## Caenorhabditis elegans cdk-12 (Cyclin-dependent kinase 12) [P46551]

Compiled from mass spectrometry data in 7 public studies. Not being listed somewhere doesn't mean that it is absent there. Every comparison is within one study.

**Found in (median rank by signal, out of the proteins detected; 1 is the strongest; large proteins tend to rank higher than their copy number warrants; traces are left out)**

* whole body	#2800 of 5300 (2 studies, 2500 to 3100)
* whole animal	#2900 of 5200 (2 studies, 2800 to 2900)
* young adult	#3000 of 5200 (2 studies, 2500 to 3400)
* L4 larva	#3700 of 6000 (1 study)

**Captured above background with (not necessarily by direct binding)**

* SUTU-7::TurboID pull-down vs SEC-61.B TurboID control, in streptavidin pull-downs of biotinylated proteins from whole L4/young adult Caenorhabditis elegans MP3 strain: 4.9× (n=3)